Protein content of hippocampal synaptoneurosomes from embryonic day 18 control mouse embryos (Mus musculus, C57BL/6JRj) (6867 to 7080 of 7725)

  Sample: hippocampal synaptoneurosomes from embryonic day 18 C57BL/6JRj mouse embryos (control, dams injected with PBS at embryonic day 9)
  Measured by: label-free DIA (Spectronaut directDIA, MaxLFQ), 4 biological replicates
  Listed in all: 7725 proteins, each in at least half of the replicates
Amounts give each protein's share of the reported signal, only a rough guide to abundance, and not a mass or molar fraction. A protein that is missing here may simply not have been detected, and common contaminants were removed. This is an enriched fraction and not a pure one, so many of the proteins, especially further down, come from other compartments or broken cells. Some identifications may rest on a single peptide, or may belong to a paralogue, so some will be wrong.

6867. Med20 (Mediator of RNA polymerase II transcription subunit 20)  2.8 ppm, known location: nucleus
6868. Uxt (Protein UXT)  2.8 ppm, known location: cytoplasm and nucleus
6869. Ints11 (Integrator complex subunit 11)  2.8 ppm, known location: nucleus and cytoplasm
6870. Tdg (G/T mismatch-specific thymine DNA glycosylase)  2.8 ppm, known location: nucleus
6871. Insyn2a (Inhibitory synaptic factor 2A)  2.8 ppm, known location: postsynaptic density
6872. Nup160 (Nuclear pore complex protein Nup160)  2.8 ppm, known location: nucleus and nuclear pore complex
6873. B4galt4 (Beta-1,4-galactosyltransferase 4)  2.8 ppm, known location: Golgi and secreted
6874. Mrtfa (Myocardin-related transcription factor A)  2.8 ppm, known location: cytoplasm and nucleus
6875. Srsf9 (Serine/arginine-rich splicing factor 9)  2.8 ppm, known location: nucleus
6876. Sin3b (Paired amphipathic helix protein Sin3b)  2.8 ppm, known location: nucleus
6877. Tti2 (TELO2-interacting protein 2)  2.8 ppm
6878. Sh3d19 (SH3 domain-containing protein 19)  2.8 ppm, known location: cytoplasm
6879. Mier1 (Mesoderm induction early response protein 1)  2.8 ppm, known location: nucleus
6880. Tmem158 (Transmembrane protein 158)  2.8 ppm, known location: membrane
6881. Dennd6a (Protein DENND6A)  2.8 ppm, known location: recycling endosome and cytoplasm
6882. Cgref1 (Cell growth regulator with EF hand domain protein 1)  2.8 ppm, known location: secreted
6883. Tdp2 (Tyrosyl-DNA phosphodiesterase 2)  2.8 ppm, known location: nucleus and pml body
6884. Vstm2a (V-set and transmembrane domain-containing protein 2A)  2.7 ppm, known location: secreted
6885. Oma1 (Metalloendopeptidase OMA1, mitochondrial)  2.7 ppm, known location: mitochondrion
6886. Klhdc2 (Kelch domain-containing protein 2)  2.7 ppm, known location: nucleus
6887. Eeig2 (EEIG family member 2)  2.7 ppm
6888. Gpatch4 (G patch domain-containing protein 4)  2.7 ppm
6889. Mgarp (Protein MGARP)  2.7 ppm, known location: mitochondrion
6890. Tsr1 (Pre-rRNA-processing protein TSR1 homolog)  2.7 ppm, known location: nucleus and nucleolus
6891. Cwc22 (Pre-mRNA-splicing factor CWC22 homolog)  2.7 ppm, known location: nucleus
6892. Thap12 (52 kDa repressor of the inhibitor of the protein kinase)  2.7 ppm
6893. Trpc4 (Short transient receptor potential channel 4)  2.7 ppm, known location: cell membrane
6894. Bacc1 (BPTF-associated chromatin complex component 1)  2.7 ppm, known location: nucleus
6895. Tmem184b (Transmembrane protein 184B)  2.7 ppm, known location: membrane
6896. Me3 (NADP-dependent malic enzyme, mitochondrial)  2.7 ppm, known location: mitochondrion
6897. Sumo3 (Small ubiquitin-related modifier 3)  2.7 ppm, known location: cytoplasm and nucleus
6898. Prr11 (Proline-rich protein 11)  2.7 ppm, known location: cytoplasm
6899. Fnip1 (Folliculin-interacting protein 1)  2.7 ppm, known location: lysosome and cytoplasm
6900. Gorab (RAB6-interacting golgin)  2.7 ppm, known location: cytoplasm and Golgi
6901. Ercc6l (DNA excision repair protein ERCC-6-like)  2.7 ppm, known location: chromosome and centromere
6902. Dync2i1 (Cytoplasmic dynein 2 intermediate chain 1)  2.7 ppm, known location: cell projection and cilium
6903. Pla2g7 (Platelet-activating factor acetylhydrolase)  2.7 ppm, known location: secreted and extracellular space
6904. Gsdme (Gasdermin-E)  2.7 ppm, known location: cell membrane and cytoplasm
6905. Cct6b (T-complex protein 1 subunit zeta-2)  2.7 ppm, known location: cytoplasm
6906. Ulk2 (Serine/threonine-protein kinase ULK2)  2.7 ppm, known location: cytoplasmic vesicle membrane
6907. Lactb2 (Endoribonuclease LACTB2)  2.7 ppm, known location: mitochondrion
6908. Ficd (Protein adenylyltransferase FICD)  2.7 ppm, known location: endoplasmic reticulum
6909. Tpst2 (Protein-tyrosine sulfotransferase 2)  2.7 ppm, known location: Golgi
6910. Phlpp2 (PH domain leucine-rich repeat-containing protein phosphatase 2)  2.7 ppm, known location: cytoplasm and membrane
6911. Nphp1 (Nephrocystin-1)  2.7 ppm, known location: cell junction and adherens junction
6912. Vrk3 (Serine/threonine-protein kinase VRK3)  2.7 ppm, known location: nucleus and cytoplasm
6913. Rbm4b (RNA-binding protein 4B)  2.7 ppm, known location: nucleus and nucleolus
6914. Icam1 (Intercellular adhesion molecule 1)  2.7 ppm, known location: membrane
6915. Armcx5 (Armadillo repeat-containing X-linked protein 5)  2.7 ppm
6916. Slc36a1 (Proton-coupled amino acid transporter 1)  2.7 ppm, known location: cell membrane and apical cell membrane
6917. Heatr3 (HEAT repeat-containing protein 3)  2.6 ppm
6918. Klhdc10 (Kelch domain-containing protein 10)  2.6 ppm, known location: nucleus and cytoplasm
6919. Abca6 (ATP-binding cassette sub-family A member 6)  2.6 ppm, known location: Golgi
6920. Npr3 (Atrial natriuretic peptide receptor 3)  2.6 ppm, known location: cell membrane
6921. Bach1 (Transcription regulator protein BACH1)  2.6 ppm, known location: nucleus
6922. Ift88 (Intraflagellar transport protein 88 homolog)  2.6 ppm, known location: cytoplasm and cytoskeleton
6923. Cep57 (Centrosomal protein of 57 kDa)  2.6 ppm, known location: nucleus and cytoplasm
6924. Speg (Striated muscle-specific serine/threonine-protein kinase)  2.6 ppm, known location: nucleus
6925. Trerf1 (Transcriptional-regulating factor 1)  2.6 ppm, known location: nucleus
6926. Ssx2ip (Afadin- and alpha-actinin-binding protein)  2.6 ppm, known location: cell junction and adherens junction
6927. Ca11 (Carbonic anhydrase-related protein 11)  2.6 ppm, known location: secreted
6928. Tceal1 (Transcription elongation factor A protein-like 1)  2.6 ppm, known location: nucleus
6929. Maz (Myc-associated zinc finger protein)  2.6 ppm, known location: nucleus
6930. Cibar1 (CBY1-interacting BAR domain-containing protein 1)  2.6 ppm, known location: cytoplasm and cytoskeleton
6931. Myo1h (Unconventional myosin-Ih)  2.6 ppm
6932. Znf629 (Zinc finger protein 629)  2.6 ppm, known location: nucleus
6933. Zng1 (Zinc-regulated GTPase metalloprotein activator 1)  2.6 ppm, known location: nucleus
6934. Gtpbp2 (GTP-binding protein 2)  2.6 ppm
6935. Gpr12 (G-protein coupled receptor 12)  2.6 ppm, known location: cell membrane
6936. Bltp3b (Bridge-like lipid transfer protein family member 3B)  2.6 ppm, known location: cytoplasm and cytosol
6937. Ndufb1 (NADH dehydrogenase [ubiquinone] 1 beta subcomplex subunit 1)  2.6 ppm, known location: mitochondrion
6938. Abtb2 (Ankyrin repeat and BTB/POZ domain-containing protein 2)  2.6 ppm
6939. Nek7 (Serine/threonine-protein kinase Nek7)  2.6 ppm, known location: nucleus and cytoplasm
6940. Abcc5 (ATP-binding cassette sub-family C member 5)  2.6 ppm, known location: basolateral cell membrane and Golgi
6941. Parp2 (Poly [ADP-ribose] polymerase 2)  2.6 ppm, known location: nucleus and chromosome
6942. Atg101 (Autophagy-related protein 101)  2.6 ppm, known location: cytoplasm and preautophagosomal structure
6943. Stat1 (Signal transducer and activator of transcription 1)  2.6 ppm, known location: cytoplasm and nucleus
6944. Rbks (Ribokinase)  2.6 ppm, known location: cytoplasm and nucleus
6945. B3galt4 (Beta-1,3-galactosyltransferase 4)  2.6 ppm, known location: Golgi
6946. Gad2 (Glutamate decarboxylase 2)  2.6 ppm, known location: cytoplasm and cytosol
6947. Rbm19 (Probable RNA-binding protein 19)  2.6 ppm, known location: nucleus and nucleolus
6948. Dach1 (Dachshund homolog 1)  2.6 ppm, known location: nucleus
6949. Shisal2b (Protein shisa-like-2B)  2.6 ppm, known location: membrane
6950. Phlda3 (Pleckstrin homology-like domain family A member 3)  2.6 ppm, known location: cytoplasm and membrane
6951. Ncoa2 (Nuclear receptor coactivator 2)  2.6 ppm, known location: nucleus
6952. Lrba (Lipopolysaccharide-responsive and beige-like anchor protein)  2.5 ppm, known location: cell membrane and endoplasmic reticulum
6953. Smim19 (Small integral membrane protein 19)  2.5 ppm, known location: membrane
6954. Rbm42 (RNA-binding protein 42)  2.5 ppm, known location: nucleus and cytoplasm
6955. Noc2l (Nucleolar complex protein 2 homolog)  2.5 ppm, known location: nucleus and nucleoplasm
6956. Slc19a2 (Thiamine transporter 1)  2.5 ppm, known location: cell membrane
6957. Csf1r (Macrophage colony-stimulating factor 1 receptor)  2.5 ppm, known location: cell membrane
6958. Rfng (Beta-1,3-N-acetylglucosaminyltransferase radical fringe)  2.5 ppm, known location: Golgi
6959. Glrb (Glycine receptor subunit beta)  2.5 ppm, known location: postsynaptic cell membrane and synapse
6960. Ccdc137 (Coiled-coil domain-containing protein 137)  2.5 ppm, known location: chromosome
6961. Alg14 (UDP-N-acetylglucosamine transferase subunit ALG14)  2.5 ppm, known location: endoplasmic reticulum
6962. Rtn4rl1 (Reticulon-4 receptor-like 1)  2.5 ppm, known location: cell membrane and membrane raft
6963. Diaph2 (Protein diaphanous homolog 2)  2.5 ppm
6964. Ttc9b (Tetratricopeptide repeat protein 9B)  2.5 ppm
6965. Nek4 (Serine/threonine-protein kinase Nek4)  2.5 ppm, known location: cytoplasm and cell projection
6966. Zkscan1 (Zinc finger protein with KRAB and SCAN domains 1)  2.5 ppm, known location: nucleus
6967. Fzr1 (Fizzy-related protein homolog)  2.5 ppm
6968. Cln3 (Battenin)  2.5 ppm, known location: lysosome and late endosome
6969. Rnf146 (E3 ubiquitin-protein ligase RNF146)  2.5 ppm, known location: cytoplasm and cytosol
6970. Poglut3 (Protein O-glucosyltransferase 3)  2.5 ppm, known location: endoplasmic reticulum
6971. Eya4 (Protein phosphatase EYA4)  2.5 ppm, known location: cytoplasm and nucleus
6972. Fut9 (4-galactosyl-N-acetylglucosaminide 3-alpha-L-fucosyltransferase 9)  2.5 ppm, known location: Golgi
6973. Ryr3 (Ryanodine receptor 3)  2.5 ppm, known location: sarcoplasmic reticulum membrane
6974. Haus4 (HAUS augmin-like complex subunit 4)  2.5 ppm, known location: cytoplasm and cytoskeleton
6975. Rrp7a (Ribosomal RNA-processing protein 7 homolog A)  2.5 ppm, known location: nucleus and nucleolus
6976. Wwp1 (NEDD4-like E3 ubiquitin-protein ligase WWP1)  2.5 ppm, known location: cytoplasm and cell membrane
6977. Brf1 (Transcription factor IIIB 90 kDa subunit)  2.5 ppm, known location: nucleus
6978. Sufu (Suppressor of fused homolog)  2.5 ppm, known location: cytoplasm and nucleus
6979. Ednra (Endothelin-1 receptor)  2.5 ppm, known location: cell membrane
6980. Ciao2a (Cytosolic iron-sulfur assembly component 2A)  2.5 ppm, known location: cytoplasm
6981. Paqr9 (Membrane progesterone receptor epsilon)  2.5 ppm, known location: cell membrane
6982. Zfyve19 (Abscission/NoCut checkpoint regulator)  2.5 ppm, known location: cytoplasm and cytoskeleton
6983. Cbx6 (Chromobox protein homolog 6)  2.5 ppm, known location: nucleus and chromosome
6984. Manea (Glycoprotein endo-alpha-1,2-mannosidase)  2.5 ppm, known location: Golgi
6985. Ttc8 (Tetratricopeptide repeat protein 8)  2.5 ppm, known location: cytoplasm and cytoskeleton
6986. Steep1 (STING ER exit protein)  2.5 ppm, known location: cytoplasm and endoplasmic reticulum
6987. Prpf40a (Pre-mRNA-processing factor 40 homolog A)  2.5 ppm, known location: nucleus
6988. Kin (DNA/RNA-binding protein KIN17)  2.5 ppm, known location: nucleus and cytoplasm
6989. Cdk13 (Cyclin-dependent kinase 13)  2.5 ppm, known location: nucleus
6990. Leng8 (Leukocyte receptor cluster member 8 homolog)  2.4 ppm
6991. Nol4 (Nucleolar protein 4)  2.4 ppm, known location: nucleus and nucleolus
6992. Dusp11 (RNA/RNP complex-1-interacting phosphatase)  2.4 ppm, known location: nucleus
6993. Taf1c (TATA box-binding protein-associated factor RNA polymerase I subunit C)  2.4 ppm, known location: nucleus and nucleolus
6994. Nubp1 (Cytosolic Fe-S cluster assembly factor NUBP1)  2.4 ppm, known location: cytoplasm and nucleus
6995. Itfg2 (KICSTOR complex protein ITFG2)  2.4 ppm, known location: lysosome
6996. Arih2 (E3 ubiquitin-protein ligase ARIH2)  2.4 ppm, known location: nucleus and cytoplasm
6997. Ackr3 (Atypical chemokine receptor 3)  2.4 ppm, known location: cell membrane and early endosome
6998. Rab32 (Ras-related protein Rab-32)  2.4 ppm, known location: mitochondrion and cytoplasmic vesicle
6999. Ppp4r3b (Serine/threonine-protein phosphatase 4 regulatory subunit 3B)  2.4 ppm, known location: cytoplasm and cytoskeleton
7000. Lrch4 (Leucine-rich repeat and calponin homology domain-containing protein 4)  2.4 ppm, known location: cell membrane
7001. Amdhd2 (N-acetylglucosamine-6-phosphate deacetylase)  2.4 ppm
7002. Ppan (Suppressor of SWI4 1 homolog)  2.4 ppm, known location: nucleus and nucleolus
7003. Cdca3 (Cell division cycle-associated protein 3)  2.4 ppm, known location: cytoplasm and cytosol
7004. Ephx4 (Epoxide hydrolase 4)  2.4 ppm, known location: membrane
7005. Pcmtd1 (Protein-L-isoaspartate O-methyltransferase domain-containing protein 1)  2.4 ppm, known location: cytoplasm and membrane
7006. Enoph1 (Enolase-phosphatase E1)  2.4 ppm, known location: cytoplasm and nucleus
7007. Manba (Beta-mannosidase)  2.4 ppm, known location: lysosome
7008. Tgfb1i1 (Transforming growth factor beta-1-induced transcript 1 protein)  2.4 ppm, known location: cell junction and focal adhesion
7009. Ik (Protein Red)  2.4 ppm, known location: nucleus and nucleoplasm
7010. Trim47 (E3 ubiquitin-protein ligase TRIM47)  2.4 ppm, known location: cytoplasm and nucleus
7011. Gpr180 (Integral membrane protein GPR180)  2.4 ppm, known location: membrane
7012. Rnf25 (E3 ubiquitin-protein ligase RNF25)  2.4 ppm, known location: cytoplasm
7013. Slc7a14 (Solute carrier family 7 member 14)  2.4 ppm, known location: lysosome
7014. Mef2d (Myocyte-specific enhancer factor 2D)  2.4 ppm, known location: nucleus
7015. Atn1 (Atrophin-1)  2.4 ppm, known location: cytoplasm and perinuclear region
7016. Brd9 (Bromodomain-containing protein 9)  2.3 ppm, known location: nucleus
7017. Tgs1 (Trimethylguanosine synthase)  2.3 ppm, known location: cytoplasm and nucleus
7018. Luzp2 (Leucine zipper protein 2)  2.3 ppm, known location: secreted
7019. Ano4 (Anoctamin-4)  2.3 ppm, known location: cell membrane
7020. Lgals3bp (Galectin-3-binding protein)  2.3 ppm, known location: secreted and extracellular space
7021. Lmo4 (LIM domain transcription factor LMO4)  2.3 ppm
7022. Ncapd3 (Condensin-2 complex subunit D3)  2.3 ppm, known location: nucleus
7023. Mageh1 (Melanoma-associated antigen H1)  2.3 ppm
7024. Msrb2 (Methionine-R-sulfoxide reductase B2, mitochondrial)  2.3 ppm, known location: mitochondrion
7025. Icoslg (ICOS ligand)  2.3 ppm, known location: cell membrane
7026. Dock10 (Dedicator of cytokinesis protein 10)  2.3 ppm, known location: nucleus and cytoplasm
7027. Mcee (Methylmalonyl-CoA epimerase, mitochondrial)  2.3 ppm, known location: mitochondrion
7028. Ddx49 (Probable ATP-dependent RNA helicase DDX49)  2.3 ppm, known location: nucleus and nucleolus
7029. Alk (ALK tyrosine kinase receptor)  2.3 ppm, known location: cell membrane
7030. Bmp1 (Bone morphogenetic protein 1)  2.3 ppm, known location: Golgi and secreted
7031. Chd7 (Chromodomain-helicase-DNA-binding protein 7)  2.3 ppm, known location: nucleus
7032. Brd7 (Bromodomain-containing protein 7)  2.3 ppm, known location: nucleus and chromosome
7033. Nup50 (Nuclear pore complex protein Nup50)  2.3 ppm, known location: nucleus and nuclear pore complex
7034. Tbc1d14 (TBC1 domain family member 14)  2.3 ppm, known location: Golgi
7035. Jph1 (Junctophilin-1)  2.3 ppm, known location: cell membrane and endoplasmic reticulum
7036. Def8 (Differentially expressed in FDCP 8)  2.3 ppm
7037. Spout1 (28S rRNA (uridine-N(3))-methyltransferase)  2.3 ppm, known location: cytoplasm and cytoskeleton
7038. Tgfb3 (Transforming growth factor beta-3 proprotein)  2.3 ppm, known location: secreted and extracellular space
7039. Limk2 (LIM domain kinase 2)  2.3 ppm, known location: cytoplasm and cytoskeleton
7040. Ankrd52 (Serine/threonine-protein phosphatase 6 regulatory ankyrin repeat subunit C)  2.3 ppm
7041. Lmcd1 (LIM and cysteine-rich domains protein 1)  2.3 ppm, known location: cytoplasm and nucleus
7042. Cyb5d2 (Neuferricin)  2.3 ppm, known location: secreted
7043. Snx33 (Sorting nexin-33)  2.3 ppm, known location: cytoplasm and cytosol
7044. Rab29 (Ras-related protein Rab-7L1)  2.3 ppm, known location: cell membrane and cytoplasm
7045. Q3U6N9 (UPF0488 protein C8orf33 homolog)  2.3 ppm
7046. Capn10 (Calpain-10)  2.2 ppm
7047. Nkiras2 (NF-kappa-B inhibitor-interacting Ras-like protein 2)  2.2 ppm, known location: cytoplasm
7048. Ccnt1 (Cyclin-T1)  2.2 ppm, known location: nucleus
7049. Smn1 (Survival motor neuron protein)  2.2 ppm, known location: nucleus and gem
7050. Smap (Small acidic protein)  2.2 ppm
7051. Irak1 (Interleukin-1 receptor-associated kinase 1)  2.2 ppm, known location: cytoplasm and nucleus
7052. Trhde (Thyrotropin-releasing hormone-degrading ectoenzyme)  2.2 ppm, known location: membrane
7053. Tor3a (Torsin-3A)  2.2 ppm, known location: cytoplasm and endoplasmic reticulum
7054. Gpcpd1 (Glycerophosphocholine phosphodiesterase GPCPD1)  2.2 ppm, known location: cytoplasm and cytosol
7055. Trim36 (E3 ubiquitin-protein ligase Trim36)  2.2 ppm, known location: cytoplasm and cytoplasmic vesicle
7056. Cd180 (CD180 antigen)  2.2 ppm, known location: cell membrane
7057. Cbx3 (Chromobox protein homolog 3)  2.2 ppm, known location: nucleus
7058. Cpne5/Cpne8 (Copine-5)  2.2 ppm, known location: perikaryon and cell projection
7059. Unkl (Putative E3 ubiquitin-protein ligase UNKL)  2.2 ppm, known location: cytoplasm and nucleus
7060. Ttc21b (Tetratricopeptide repeat protein 21B)  2.2 ppm, known location: cytoplasm and cytoskeleton
7061. Trmt1 (tRNA (guanine(26)-N(2))-dimethyltransferase)  2.2 ppm, known location: mitochondrion and nucleus
7062. Prrt3 (Proline-rich transmembrane protein 3)  2.2 ppm, known location: membrane
7063. Aff4 (AF4/FMR2 family member 4)  2.2 ppm, known location: nucleus and chromosome
7064. Laptm4a (Lysosomal-associated transmembrane protein 4A)  2.2 ppm, known location: endomembrane system and cell membrane
7065. Rgs10 (Regulator of G-protein signaling 10)  2.2 ppm, known location: cytoplasm and cytosol
7066. Uaca (Uveal autoantigen with coiled-coil domains and ankyrin repeats)  2.2 ppm, known location: nucleus and cytoplasm
7067. Tle1/Tle4 (Transducin-like enhancer protein 1)  2.2 ppm, known location: nucleus and cytoplasm
7068. Tmem120b (Transmembrane protein 120B)  2.2 ppm, known location: nucleus
7069. Abtb3 (Ankyrin repeat- and BTB/POZ domain-containing protein 3)  2.2 ppm, known location: membrane
7070. Tut1 (Speckle targeted PIP5K1A-regulated poly(A) polymerase)  2.2 ppm, known location: nucleus and nucleolus
7071. Radil (Ras-associating and dilute domain-containing protein)  2.2 ppm
7072. Pik3cb (Phosphatidylinositol 4,5-bisphosphate 3-kinase catalytic subunit beta isoform)  2.2 ppm, known location: cytoplasm and nucleus
7073. Bola3 (BolA-like protein 3)  2.2 ppm, known location: mitochondrion
7074. Rhoq (Rho-related GTP-binding protein RhoQ)  2.2 ppm, known location: cytoplasm and cell membrane
7075. Arid2 (AT-rich interactive domain-containing protein 2)  2.2 ppm, known location: nucleus
7076. Rnaseh2c (Ribonuclease H2 subunit C)  2.2 ppm, known location: nucleus
7077. Tbcel (Tubulin-specific chaperone cofactor E-like protein)  2.1 ppm, known location: cytoplasm and cytoskeleton
7078. Cpm (Carboxypeptidase M)  2.1 ppm, known location: cell membrane
7079. Dbr1 (Lariat debranching enzyme)  2.1 ppm, known location: nucleus
7080. Ube2e2 (Ubiquitin-conjugating enzyme E2 E2)  2.1 ppm